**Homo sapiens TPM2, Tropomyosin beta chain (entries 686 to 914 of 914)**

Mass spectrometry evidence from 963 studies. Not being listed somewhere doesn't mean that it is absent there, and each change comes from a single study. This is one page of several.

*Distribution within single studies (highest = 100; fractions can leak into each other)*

  foreskin fibroblasts 100, embryoid bodies 26, embryonic stem cells 24
  fibroblastic foci 100, mature scar 52, lung alveoli 12
  HFE cells 100
  fractions of trophectoderm stem cells: whole 100, extracellular vesicles 53, nanovesicles 5
  Jurkat cells 100, SK-N-AS cells 81, CAL-33 cells 79, HEK293T cells 44
  skull 100, vertebra 78, pelvis 36
  white adipose tissue 100, stromal vascular fraction 68, adipocytes 14
  RPE1 cells 100, U2OS cells 59, HCT116 cells 32, HEK293T cells 11
  SNU-182 cells 100, PH5CH hepatocytes 30, HLE cells 15, HLF cells 9, down to HuH-1 cells 2
  NCI-H2030 cells 100, LPS141 cells 99, A431 cells 75, SK-MEL-147 cells 49
  SW1990 cells 100, PANC-1 cells 62, MIA PaCa-2 cells 27, Panc 10.05 cells 21, down to HPAC cells 14
  SNU-182 cells 100, PH5CH cells 29, HLE cells 15, PH5CM-LTb1 cells 15, down to HuH-1 cells 2
  NCI-H23 cells culture medium 100, NCI-H1975 cells culture medium 21, NCI-H1437 cells culture medium 21
  astrocytes 100, GIN28 cells 27
  pancreatic stellate cells 100, PANC-1 and stellate cell co-culture 49, PANC-1 cells 31
  KURAMOCHI cells 100, CaOV3 cells 23, SK-OV-3 cells 17, OVSAHO cells 12, down to A2780 cells 11
  gastric tumor stroma 100, gastric tumor tissue immune cells 9, gastric tumor tissue 7
  BT-549 cells 100, MCF10A cells 66, MDA-MB-231 cells 14
  fractions of aorta: anion exchange early peak 100, anion exchange late peak 10, whole extract 7

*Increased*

  dexamethasone (1 µM, 48 h) vs untreated, in human A549 lung adenocarcinoma cells: 1.8x (n=4)
  doxycycline-induced EWSR1-FLI1 knockdown vs untreated, in human A673 Ewing sarcoma cells with doxycycline-inducible EWSR1-FLI1 shRNA: 4.1x (n=3)
  LPS (24 h) vs untreated, in differentiated polarized monolayers of human ARPE-19 cells: 1.4x (n=3)
  osteogenic induction for 14 days vs growth medium (day 0), mock control cells, in human ASC/TERT1 adipose-derived mesenchymal stem cells carrying an empty vector: 2.8x (n=3)
  osteogenic induction for 14 days vs growth medium (day 0), control shRNA cells, in human ASC/TERT1 adipose-derived mesenchymal stem cells carrying a control shRNA vector: 2.3x (n=3)
  hESC-macrophage engraftment vs no macrophages, day 14, in engineered cardiac microtissues from human embryonic stem cell-derived cardiomyocytes and fibroblasts: 2x (n=9)
  doxycycline-induced EWSR1-FLI1 knockdown vs untreated, in human CHLA-10 Ewing sarcoma cells with doxycycline-inducible EWSR1-FLI1 shRNA: 1.7x (n=3)
  differentiated cells vs stem cells, in differentiated epithelial cells of human colon organoids grown in vitro vs stem cells of human colon organoids grown in vitro: 1.7x (n=3)
  goblet cells vs stem cells, in goblet cells of human colon organoids grown in vitro vs stem cells of human colon organoids grown in vitro: 1.6x (n=3)
  colorectal cancer vs adenoma, in colorectal carcinoma tissue vs colorectal adenoma tissue: 1.9x (n=30)
  embryoid bodies vs iPSCs, in embryoid bodies differentiated from human hi12 iPSCs vs human hi12 induced pluripotent stem cells: 1.8x (n=3)
  embryoid body differentiation vs undifferentiated stem cells, in embryoid bodies differentiated from human H9 embryonic stem cells vs human H9 embryonic stem cells: 1.5x (n=3)
  doxycycline-induced EWSR1-FLI1 knockdown vs untreated, in human EW-22 Ewing sarcoma cells with doxycycline-inducible EWSR1-FLI1 shRNA: 1.7x (n=3)
  doxycycline-induced EWSR1-ERG knockdown vs untreated, in human EW-3 Ewing sarcoma cells with doxycycline-inducible EWSR1-ERG shRNA: 1.6x (n=3)
  cerebral amyloid angiopathy vs non-demented controls (Braak 0-3), in frontal cortex tissue homogenates from human donors: 1.5x (n=5)
  ADAM12S overexpression vs ZsGreen control, in human H1688 small cell lung cancer cells stably expressing ZsGreen: 1.6x (n=3)
  USP18 knockout vs wild type, both treated with IFN, in human HAP1 cells: 1.6x (n=3)
  BRG1 knockout after 8 months vs early time point, in human HCT116 colorectal cancer cells: 1.6x (n=2)
  COX6B1 knockout vs wild type, in human HEK293 cells: 2x (n=3)
  ATP5F1B knockout vs wild type, in human HEK293 cells: 4.2x (n=3)
  SDHA knockout vs control, in human HEK293 cells: quantified only in SDHA KO (n=3)
  CD44 siRNA knockdown vs control, in human Hs578T breast cancer cells: 1.8x (n=3)
  PSTK knockout vs wild type, both treated with BSO, in human HT-1080 cells: 2.4x (n=5)
  day 60 vs day 5 of maturation, wild type, in human iPSC-derived cardiomyocytes: 7.3x (n=3)
  day 60 vs day 5 of maturation, cTnC D65A mutant, in human iPSC-derived cardiomyocytes: 9.5x (n=3)
  day 17 of differentiation vs day 0, in human induced pluripotent stem cells differentiated into keratinocytes in culture: 1.9x (n=5)
  passage 0 vs day 17 of differentiation, in human induced pluripotent stem cells differentiated into keratinocytes in culture: 1.7x (n=5)
  day 3 of neuronal differentiation vs undifferentiated iPSCs, in human KOLF2.1J iPSCs differentiated into neurons in culture: 9.7x (n=5)
  day 14 of neuronal differentiation vs undifferentiated iPSCs, in human KOLF2.1J iPSCs differentiated into neurons in culture: 5.1x (n=5)
  chronic BRAF-inhibitor resistant vs parental, both DMSO-treated, in human K029A melanoma cells: 2.5x (n=3)
  pitavastatin plus GGPP vs pitavastatin alone, in BRAF-inhibitor resistant cells, in human K029A melanoma cells: 1.8x (n=3)
  MYLIP knockdown vs non-targeting control, in lysosomes isolated by Lyso-IP from human K562 CRISPRi cells (total lysosomal extract): 1.9x (n=3)
  diabetic kidney disease vs non-diseased kidney, in formalin-fixed paraffin-embedded kidney explant tissue from humans: 1.6x (n=5)
  day 34 vs day 22 of differentiation, in kidney organoids differentiated from human induced pluripotent stem cells: 2x (n=3)
  differentiation day 2 (48 h) vs proliferating myoblasts (day -1), in immortalized human KM155C25 skeletal muscle satellite cells: 1.6x (n=3)
  differentiation day 3 (72 h) vs proliferating myoblasts (day -1), in immortalized human KM155C25 skeletal muscle satellite cells: 2.8x (n=3)
  differentiation day 4 (96 h) vs proliferating myoblasts (day -1), in immortalized human KM155C25 skeletal muscle satellite cells: 3.4x (n=3)
  lymphocyte-rich hepatocellular carcinoma vs adjacent normal tissue, in formalin-fixed paraffin-embedded liver tissue from patients with hepatocellular carcinoma: 1.7x (n=13)
  severe alcohol-related hepatitis vs healthy liver, in RIPA-soluble protein fraction of human liver tissue: 3.8x (n=11)
  alcohol-related cirrhosis vs healthy liver, in RIPA-soluble protein fraction of human liver tissue: 2.8x (n=11)
  TGF-β1 (10 days) vs untreated, in human MCF10A cells: 2.1x (n=2)
  palbociclib (7 days) vs DMSO, in serum-containing medium, in human MDA-MB-231 breast cancer cells: 1.4x (n=2)
  palbociclib (7 days) vs DMSO, in serum-free culture medium of human MDA-MB-231 breast cancer cells: 1.8x (n=3)
  PMA (96 h) vs untreated, in human MO3.13 oligodendroglial cell line: 2.7x (n=3)
  baicalein vs control, both stimulated with TGF-β1, in human MRC-5 lung fibroblast cells: 3.2x (n=3)
  IGF1 supplementation vs none, day 3 of differentiation, in primary human myotubes differentiated in culture from skeletal muscle myoblasts in serum-free medium: 3.5x (n=4)
  IGF1 supplementation vs none, day 5 of differentiation, in primary human myotubes differentiated in culture from skeletal muscle myoblasts in serum-free medium: 2x (n=4)
  day 10 vs day 1 of differentiation, without IGF1, in primary human myotubes differentiated in culture from skeletal muscle myoblasts in serum-free medium: 14x (n=4)
  day 10 vs day 1 of differentiation, with IGF1, in primary human myotubes differentiated in culture from skeletal muscle myoblasts in serum-free medium: 17x (n=4)
  DNMT3L knockout vs wild type, in chromatin-enriched fraction of human H9 naive pluripotent stem cells: 1.7x (n=3)
  DOT1L inhibitor plus EZH2 inhibitor vs DMSO, in human OCI-Ly8 diffuse large B cell lymphoma cells: 1.5x (n=4)
  acinar cell carcinoma vs normal, in formalin-fixed paraffin-embedded pancreas tissue from people: 1.6x (n=9)
  pancreatic ductal adenocarcinoma vs normal, in formalin-fixed paraffin-embedded pancreas tissue from people: 6.2x (n=9)
  5 uM brequinar (24 h) vs DMSO, in human PaTu-8988T pancreatic cancer cells: 1.6x (n=3)
  doxycycline-induced EWSR1-FLI1 knockdown vs untreated, in human POE Ewing sarcoma cells with doxycycline-inducible EWSR1-FLI1 shRNA: 1.8x (n=3)
  signet ring carcinoma cells vs non-cancerous epithelial cells, in laser-microdissected cells from formalin-fixed prostate tissue of a patient with signet ring cell carcinoma: 6.9x (n=3)
  hypoxia (1% O2, 24 h) vs normoxia (20% O2, 24 h), in primary proximal tubular epithelial cells cultured from human kidney: 1.5x (n=3)
  day 8 vs day 0 of neuronal induction, 2D culture, in human ReNcell neural stem cells differentiated into neurons: 1.6x (n=2)
  day 18 vs day 0 of neuronal induction, 2D culture, in human ReNcell neural stem cells differentiated into neurons: 1.9x (n=2)
  12 h after enzymatic dissociation vs undissociated monolayer, in human induced pluripotent stem cell-derived retinal pigment epithelium monolayers: 1.3x (n=3)
  48 h after enzymatic dissociation vs undissociated monolayer, in human induced pluripotent stem cell-derived retinal pigment epithelium monolayers: 1.4x (n=3)
  500 nM decitabine vs untreated, in human SKOV3-IP1 ovarian cancer cells: 1.7x (n=3)
  hypoxia vs normoxia, both at pH 6.4, in human SW1222 colorectal cancer cells: 1.8x (n=3)
  acidic pH 6.4 vs pH 7.4, both in hypoxia, in human SW1222 colorectal cancer cells: 2.2x (n=3)
  SW620 vs SW480 cells, in human SW620 colorectal adenocarcinoma cells vs human SW480 colorectal adenocarcinoma cells: 4.6x (n=3)
  Sertoli cell only syndrome vs obstructive azoospermia with normal spermatogenesis, in formalin-fixed paraffin-embedded testis biopsies from men with azoospermia: 3.6x (n=9)
  Semliki Forest virus infection vs mock, in human THP-1 cells: 1.7x (n=4)
  RAD23B siRNA vs non-targeting control siRNA, in etoposide-induced senescent cells, in human WI-38 fibroblasts made senescent by etoposide treatment: 1.8x (n=4)
  aging vs control, in human WI-38 fibroblast cells: 3x

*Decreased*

  6 Gy irradiation (48 h) vs untreated, in PBRM1 knockout cells, in human 1BR3-hTERT immortalized fibroblasts: 2x (n=2)
  22Rv1 prostate cancer cells vs benign RWPE-1 cells, both in MEM, in human 22Rv1 prostate cancer cells vs human RWPE-1 benign prostate epithelial cells: 1.6x (n=3)
  dBET6-resistant vs parental, in human A1847 ovarian cancer cells: 1.8x (n=4)
  thalidomide-degrader-resistant vs parental, in human A1847 ovarian cancer cells: 1.7x (n=4)
  gemcitabine (20 nM, 24 h) vs untreated, in human A375 melanoma cells: 2x (n=3)
  actinomycin D + nutlin-3a vs untreated, in human A549 lung carcinoma cells (lysate): 2.5x (n=3)
  influenza A virus infection (18 h) vs mock, in human A549 cells: 1.9x (n=3)
  adrenocortical tumour vs normal adrenal tissue, in adrenal gland tissue from children: 2.3x (n=32)
  Crohn's disease affected area vs control, in ascending colon biopsies from pediatric patients: 1.7x (n=32)
  SARS-CoV-2 infection vs mock, in primary human brain astrocytes cultured from healthy cortical tissue: 2.2x (n=3)
  HIV-1 and SARS-CoV-2 co-infection vs mock, in primary human brain astrocytes cultured from healthy cortical tissue: 2.3x (n=3)
  EBV infection (4 days) vs uninfected, in primary B cells isolated from human peripheral blood and cultured: 1.3x (n=3)
  adipogenic differentiation (14 days) vs undifferentiated, in human bone marrow-derived mesenchymal stromal cells expanded in culture: 1.8x (n=5)
  triple-negative breast tumor vs matched adjacent non-tumor tissue, in surgically resected breast tissue from patients with triple-negative breast cancer: 2x (n=9)
  development group (neonates and infants) vs children and adults, in brain microvessels isolated from post-mortem human cortex: 1.7x (n=10)
  colon tumour vs non-tumour mucosa, in extracellular vesicles isolated from the interstitium of human colon tissue: 12x (n=10)
  cortical organoids (IDMA medium) vs undifferentiated iPSCs, in 10-week cortical organoids differentiated from human induced pluripotent stem cells vs human induced pluripotent stem cells (UCLiOO017-A-1 line): quantified only in iPSC (n=3)
  Torin plus CK2 inhibitor vs Torin alone, in cultured human cells (FamC set): 1.3x (n=4)
  Torin plus ATR inhibitor vs Torin alone, in cultured human cells (FamC set): 1.4x (n=4)
  conversion into adipocyte-like cells vs non-converted fibroblasts, in normal human dermal fibroblasts cultured in vitro: 3x (n=6)
  rosiglitazone vs solvent control, in adipocytes differentiated in culture from stromal vascular fraction cells of human subcutaneous adipose tissue: 2x (n=7)
  HSV-1 infection 36 h vs 0 h, in human gingival fibroblasts cultured in vitro: 2x (n=3)
  HSV-1 infection 48 h vs 0 h, in human gingival fibroblasts cultured in vitro: 2.2x (n=3)
  HSV-1 infection 72 h vs 0 h, in human gingival fibroblasts cultured in vitro: 3.6x (n=3)
  V8 protease (24 h) vs vehicle control, in culture medium of human HaCaT keratinocytes: 2.9x (n=5)
  auxin-induced UPF1 depletion (15 h) vs DMSO, in human HCT116 cells with auxin-inducible degron-tagged UPF1: 1.6x (n=5)
  auxin-induced UPF1 depletion (18 h) vs DMSO, in human HCT116 cells with auxin-inducible degron-tagged UPF1: 1.8x (n=5)
  auxin-induced UPF1 depletion (24 h) vs DMSO, in human HCT116 cells with auxin-inducible degron-tagged UPF1: 1.7x (n=4)
  formalin fixation vs fresh-frozen, 120 min heat incubation, in human HEK293 cells: 3.2x (n=4)
  HNF4A DNA-binding domain deletion vs wild type, at day 16, in immature hepatocytes (day 16 of differentiation) derived from human embryonic stem cells: 1.9x (n=4)
  simvastatin (25 µM, 48 h) vs vehicle control, in human HepG2 cells: quantified only in control (n=3, technical repeats)
  HCMV infection (48 h) vs mock, in wild-type cells, in human HFF-1 foreskin fibroblasts: 2.4x (n=4)
  HCMV infection (72 h) vs mock, in wild-type cells, in human HFF-1 foreskin fibroblasts: 3.4x (n=4)
  HCMV infection (48 h) vs mock, in ZAP knockout cells, in human HFF-1 foreskin fibroblasts: 2.8x (n=4)
  HCMV infection (72 h) vs mock, in ZAP knockout cells, in human HFF-1 foreskin fibroblasts: 4x (n=4)
  monkeypox virus infection (12 h) vs mock infection (12 h), in human HFF-1 foreskin fibroblast cells: 2.3x (n=5)
  monkeypox virus infection (24 h) vs mock infection (24 h), in human HFF-1 foreskin fibroblast cells: 3.1x (n=5)
  serum starvation (0.01% FBS, 1 day) vs complete medium, in proliferative early-passage human IMR90 lung fibroblasts: 1.6x (n=3)
  hydrogen peroxide (2 h, lysed 24 h later) vs untreated, in proliferative early-passage human IMR90 lung fibroblasts: 2.2x (n=3)
  Ngn2-induced neurons (18 days) vs hiPSCs, in human hiPSC-derived Ngn2-induced neurons vs human hiPSCs: 5.8x (n=2)
  day 12 vs day 0 of neuronal differentiation, in H9 human embryonic stem cells differentiating into induced neurons by NGN2 induction: 1.4x (n=2)
  9 days of differentiation vs undifferentiated iPSCs, in human iPSC-derived NGN2-induced glial-free excitatory neurons (igNeurons) differentiated from iPSCs: 1.6x (n=3)
  day 40 neurons vs undifferentiated iPSCs, in human iPSC-derived NGN2-induced glial-free excitatory neurons (igNeurons) differentiated from iPSCs: quantified only in iPSC day 0 (n=3)
  day 7 of neuronal induction vs undifferentiated iPSCs, in human iPSC-derived cells carrying doxycycline-inducible NGN2, cultured feeder-free: 1.7x (n=3)
  day 14 of neuronal induction vs undifferentiated iPSCs, in human iPSC-derived cells carrying doxycycline-inducible NGN2, cultured feeder-free: 2.6x (n=3)
  iPSC 201B7 vs parental dermal fibroblasts, in human induced pluripotent stem cells 201B7 vs human dermal fibroblasts HDF1388 in culture: 4.4x (n=3)
  aneurysm tissue without thrombus vs control aorta, in infrarenal abdominal aorta tissue from human adults: 6.8x (n=5)
  day 5 vs day 3 of doxycycline-induced NGN3 differentiation, in human NGN3-inducible iPSC-derived neurons (NGN3m line) differentiated in culture: 1.5x (n=3)
  pitavastatin (24 h) vs DMSO, in BRAF-inhibitor resistant cells, in human K029A melanoma cells: 1.5x (n=3)
  CDS2 knockout vs control sgRNA, in human K562 leukemia cells: 1.7x (n=4)
  ATP6V1E1 knockdown vs non-targeting control, in lysosomes isolated by Lyso-IP from human K562 CRISPRi cells (total lysosomal extract): 2.2x (n=3)
  chromophobe renal cell carcinoma tumour vs adjacent healthy kidney tissue, in adjacent non-tumour kidney tissue from patients with chromophobe renal cell carcinoma: 5x (n=10)
  100 nM CG-428 (2 h) vs DMSO, in human KM-12 colorectal cancer cells: 3.7x (n=3)
  hepatocellular carcinoma vs intrahepatic cholangiocarcinoma on normal liver, in fresh-frozen tumour tissue from patients with liver or bile duct cancers: 3.8x (n=6)
  liver metastasis vs normal adjacent colon mucosa, in liver tissue of patients with metastatic colorectal cancer vs colon tissue of patients with metastatic colorectal cancer: 2.5x (n=4)
  LNCaP prostate cancer cells vs benign RWPE-1 cells, both in MEM, in human LNCaP prostate cancer cells vs human RWPE-1 benign prostate epithelial cells: 2.2x (n=3)
  lung adenocarcinoma vs matched adjacent normal lung, in surgically resected lung tissue from lung adenocarcinoma patients: 1.7x (n=22)
  MDA-MB-231 triple-negative breast cancer cells vs non-tumorigenic MCF-10A cells, in human MDA-MB-231 breast cancer cells vs human MCF-10A breast epithelial cells: 4.6x (n=9)
  JPH203 vs untreated, in human MIA PaCa-2 pancreatic cancer cells: 1.5x (n=3)
  differentiation time point 10 vs time point 1, in human iPSC-derived patterned motor neurons: 4.1x (n=2)
  IFN-γ (48 h) vs no IFN-γ, both with PTP4A1 siRNA, in human NCI-H1944 lung adenocarcinoma cells: 1.4x (n=3)
  PC3 prostate cancer cells vs benign RWPE-1 cells, both in MEM, in human PC3 prostate cancer cells vs human RWPE-1 benign prostate epithelial cells: 1.6x (n=3)
  day 8 vs day 0 of neuronal induction, 3D culture, in human ReNcell neural stem cells differentiated into neurons: 1.9x (n=2)
  day 18 vs day 0 of neuronal induction, 3D culture, in human ReNcell neural stem cells differentiated into neurons: 2.5x (n=2)
  10 µM TBBPS vs DMSO (4 days), in in vitro differentiated human SGBS adipocytes: 5.7x (n=4)
  rosiglitazone vs DMSO (8 days), in in vitro differentiated human SGBS adipocytes: 3.8x (n=3)
  10 µM TCBPS vs DMSO (8 days), in in vitro differentiated human SGBS adipocytes: 2.3x (n=4)
  retinoic acid then retinoic acid plus TPA in 10% FBS for 6 days vs undifferentiated, in human SH-SY5Y neuroblastoma cells: 4.2x (n=3)
  retinoic acid in 3% FBS for 6 days vs undifferentiated, in human SH-SY5Y neuroblastoma cells: 2.6x (n=3)
  retinoic acid then retinoic acid plus TPA in 3% FBS for 6 days vs undifferentiated, in human SH-SY5Y neuroblastoma cells: 2.6x (n=3)
  2 days after wounding vs 1 day after wounding, in full-thickness skin biopsies from leg wounds of healthy older adults: 1.9x (n=14)
  7 days after wounding vs 1 day after wounding, in full-thickness skin biopsies from leg wounds of healthy older adults: 2.6x (n=14)
  CDS2 knockout vs control sgRNA, in human SK-MEL-2 melanoma cells: 1.6x (n=4)
  EPEC-1 TirAA infection (2 h) vs uninfected, in human SNU-C5 colorectal cancer cells: 1.4x (n=2)
  type B3 thymoma vs type A thymoma, in human thymus tissue: 1.9x (n=5)
  10 µM L41 (72 h) vs untreated, in human U251 glioblastoma cells: 1.7x (n=3)
  10 µM ALGERNON (72 h) vs untreated, in human U251 glioblastoma cells: 1.7x (n=3)
  CPSF6 knockdown vs non-silencing control, both at 39 °C, in human U-2 OS osteosarcoma cells: 1.6x (n=4)
  TA shRNA knockdown vs no knockdown, both with doxycycline for 9 days, in human WaGa Merkel cell carcinoma cells: quantified only in control (n=3)

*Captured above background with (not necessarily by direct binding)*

  FLAG-PLIN5(Δ461-463) pull-down vs FLAG-β-Gal pull-down, in anti-FLAG pull-downs from human AC16 cardiomyocytes: 6x (n=3)
  sHA1 pull-down vs biotin alone, in pull-downs with NeutrAvidin beads from lysates of human bone marrow stromal cells: quantified only in sHA1 (n=5)
  6psHA pull-down vs biotin alone, in pull-downs with NeutrAvidin beads from lysates of human bone marrow stromal cells: quantified only in 6psHA (n=5)
  mEGFP-STXBP5 VAMP-like domain pull-down vs mEGFP alone, in GFP-nanobody pull-downs from human endothelial cells expressing mEGFP-tagged proteins: quantified only in VLD pull-down (n=3)
  GFP-METTL9 pull-down vs GFP alone, in GFP-Trap pull-downs from human HEK-293 T-REx Flp-In cells: 4.3x (n=3)
  APEX2-ULK1 vs APEX2 alone, both with FIP200 siRNA, in APEX2 proximity-labelling streptavidin pull-downs from human HEK293 Flp-In T-REx cells: 2.5x (n=3)
  anti-AAK1 IP from wild-type vs AAK1 knockout cells, in anti-AAK1 immunoprecipitates from human hTERT RPE1 cells: 5.2x (n=4)
  His-VHHp62 pull-down vs beads without VHHp62, in anti-His magnetic bead pull-downs from lysates of human Huh7 cells: 2.6x (n=3)
  anti-G9a pull-down vs control IgG pull-down, in immunoprecipitates from human induced pluripotent stem cells: 5.6x (n=3, technical repeats)
  CDK5RAP2 pull-down vs no-antibody control, both nocodazole-treated, in centrosome-bait immunoprecipitates from iPSC-derived human neural stem cells (day 15): quantified only in CDK5RAP2 nocodazole (n=4)
  MFN2 pull-down vs IgG control pull-down, in wild-type cells, in anti-MFN2 immunoprecipitations from human MShef11 embryonic stem cells vs anti-IgG control immunoprecipitations from human MShef11 embryonic stem cells: 12x (n=3)
  TurboID-TRIM52 pull-down vs TurboID-EGFP pull-down, both untreated, in streptavidin pull-downs of biotinylated proteins from human RKO cells expressing TurboID-TRIM52 vs streptavidin pull-downs of biotinylated proteins from human RKO cells expressing TurboID-EGFP: 2.1x (n=3)
  Flag-Tet2CD pull-down vs empty vector pull-down, in anti-FLAG pull-downs from human SW480 colon cancer cells: quantified only in SW480 Tet2CD (n=3, technical repeats)
  biotin-labelled surface pull-down vs no-biotin control, in surface-biotinylated proteins from human U-87 MG glioblastoma cells: quantified only in U87 biotin (n=3)
  FRS2-APEX2 pull-down vs FRS2-mNeonGreen no-APEX control, in serum-free medium, in streptavidin pull-downs of biotin-phenol-labeled proteins from human UW228 medulloblastoma cells expressing FRS2 fusions: quantified only in APEX2 serum-free (n=3)

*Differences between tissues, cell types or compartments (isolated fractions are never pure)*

  primary adipocytes vs stromal vascular fraction, in Homo sapiens: 4x lower (n=7)
  anion exchange early peak vs protein extract, in guanidine-HCl extracts of thoracic aortic aneurysm tissue from patients: 12x higher (n=3)
  anion exchange late peak vs early peak, in guanidine-HCl extracts of thoracic aortic aneurysm tissue from patients: 7.5x lower (n=3)
  heparin cation exchange peak vs protein extract, in guanidine-HCl extracts of thoracic aortic aneurysm tissue from patients: quantified only in Protein extract (n=4)
  blood outgrowth endothelial cells vs umbilical vein endothelial cells, both untreated, in Homo sapiens: 2.1x lower (n=3)
  CAF secretome vs colorectal cancer cell secretome, in Homo sapiens culture medium: 2.3x higher (n=9)
  MAIT cells vs non-MAIT CD8+ T cells, in FACS-sorted T cell populations from peripheral blood of healthy adult volunteers: 2.4x higher (n=3)
  nucleus vs cytosol, resting cells, in Homo sapiens CD4+ T cells: 2.6x lower (n=3)
  membrane/organelle fraction vs cytosol, resting cells, in Homo sapiens CD4+ T cells: 4.3x lower (n=3)
  nucleus vs cytoplasm in mock-infected cells, in Homo sapiens cultured cells: 8.5x lower (n=4)
  FOXJ1-positive vs FOXJ1-negative epithelium, in laser-microdissected epithelial cells from human fallopian tube lesions and high-grade serous carcinoma: 2x lower (n=25)
  fibroblasts vs embryonic stem cells, in Homo sapiens: 3x higher (n=3)
  fibroblastic focus vs adjacent alveoli, in Homo sapiens: 6.7x higher (n=6)
  fibroblastic foci vs IPF alveoli, in laser-capture microdissected formalin-fixed lung tissue from humans: 26x higher (n=12)
  fibroblasts vs iPSCs, in Homo sapiens: 3.5x higher (n=3)
  foreskin fibroblasts vs H9 embryonic stem cells, in Homo sapiens: 3.7x higher (n=3)
  foreskin fibroblasts vs HS980 embryonic stem cells, in Homo sapiens: 4.1x higher (n=3)
  nuclear vs cytoplasmic fraction, mock-infected, in Homo sapiens foreskin fibroblasts: 2.4x higher (n=3)
  tumor cell regions vs cancer-associated fibroblast regions, in Homo sapiens: 14x lower (n=3)
  HepG2 cells vs PH5CH hepatocytes, in Homo sapiens: 13x lower (n=3)
  HT-29 cells vs iPSCs, in Homo sapiens: 2.2x lower (n=3)
  hiPS cells vs HEK293 cells, both carrying inducible KRAB-dCas9, in Homo sapiens: 7.3x higher (n=3)
  neurites vs somata, wild-type ZNF804A, in Homo sapiens iPSC-derived cortical neurons: 2.3x higher (n=5)
  KURAMOCHI vs OVSAHO cells, in Homo sapiens: 7.1x higher (n=6)
  KURAMOCHI vs NIHOVCAR3 cells, in Homo sapiens: 4x higher (n=6)
  KURAMOCHI vs CAOV3 cells, in Homo sapiens: 4.3x higher (n=6)
  blood vessels vs alveoli, in laser-microdissected formalin-fixed paraffin-embedded lung sections from people with idiopathic pulmonary fibrosis: 2.6x higher (n=3)
  MCF-7 vs HEK293 cells, in Homo sapiens: 3.8x higher (n=3)
  stroma vs tumor epithelium, in Homo sapiens: 11x higher (n=15)
  regulatory T cells vs conventional CD4+ T cells, in Homo sapiens: 5.8x higher (n=3)
  RKO cells vs iPSCs, in Homo sapiens: 2.7x lower (n=3)
  skull vs pelvis, in Homo sapiens: 2.7x higher (n=15)
  tumor cell compartment vs stroma compartment, primary tumor, in Homo sapiens: 21x lower (n=12)
  small extracellular vesicles vs cell lysate, in human SW620 colorectal cancer cells: quantified only in SW620 sEV (n=3)
  large extracellular vesicles vs cell lysate, in human SW620 colorectal cancer cells: quantified only in SW620 lEV (n=3)
  small membrane-bound remnants vs cell lysate, in human SW620 colorectal cancer cells: quantified only in SW620 sMB-R (n=3)
  fibroblast-like synoviocytes vs mesenchymal stromal cells, in Homo sapiens: 4.6x lower (n=5)
  extruded nanovesicles vs whole cell lysate, in Homo sapiens trophectoderm stem cells: 22x lower (n=5)
  extracellular vesicles vs whole cell lysate, in Homo sapiens trophectoderm stem cells: 1.8x lower (n=6)
  whole adipose tissue vs stromal vascular fraction, in Homo sapiens: 1.5x higher (n=7)

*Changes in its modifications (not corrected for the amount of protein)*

  K205 ubiquitylation (GlyGly on lysine) (P07951): atrial fibrillation vs sinus rhythm, in left atrial appendage tissue of patients undergoing cardiac valve surgery: 2.4x lower (n=3)
  K213 ubiquitylation (GlyGly on lysine) (P07951): atrial fibrillation vs sinus rhythm, in left atrial appendage tissue of patients undergoing cardiac valve surgery: 1.7x lower (n=3)
  K226 ubiquitylation (GlyGly on lysine) (P07951): atrial fibrillation vs sinus rhythm, in left atrial appendage tissue of patients undergoing cardiac valve surgery: 1.6x lower (n=3)
  K48 acetylation (P07951): HDAC3 knockout with catalytically inactive HDAC3 vs wild type, in human HAP1 cells: 4.5x higher (n=3)
  K70 ubiquitylation (GlyGly on lysine) (P07951): atrial fibrillation vs sinus rhythm, in left atrial appendage tissue of patients undergoing cardiac valve surgery: 1.8x lower (n=3)
  S206 phosphorylation (P07951): vvDD-IL2 vaccinia virus infection vs mock, in human PANC-1 pancreatic carcinoma cells: 1.4x higher (n=4)
  Y261 phosphotyrosine (P07951): pirtobrutinib vs DMSO in wild-type BTK cells, in human TMD8 lymphoma cells expressing BTK: 1.7x higher (n=2)